Title: rac1b – Rac family small GTPase 1b in Danio rerio [Q29RC5]

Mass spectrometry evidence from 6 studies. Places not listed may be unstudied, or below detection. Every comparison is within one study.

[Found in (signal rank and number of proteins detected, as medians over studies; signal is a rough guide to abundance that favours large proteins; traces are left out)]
  ventricle  rank 740 of 5000 (1 study)
  larval trunk  rank 1000 of 5700 (1 study)
  larva  rank 1100 of 6000 (1 study)
  atrium  rank 1100 of 5300 (1 study)
  testis  rank 750 of 1100 (1 study)
  liver  rank 1900 of 5200 (1 study)

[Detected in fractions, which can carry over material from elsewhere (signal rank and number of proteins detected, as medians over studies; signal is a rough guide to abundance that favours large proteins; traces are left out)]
  lens, nucleus  rank 240 of 1500 (1 study)

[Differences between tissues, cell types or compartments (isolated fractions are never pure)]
  lens nucleus vs lens cortex, in lens of adult wild-type AB zebrafish: 3.8-fold higher (n=3)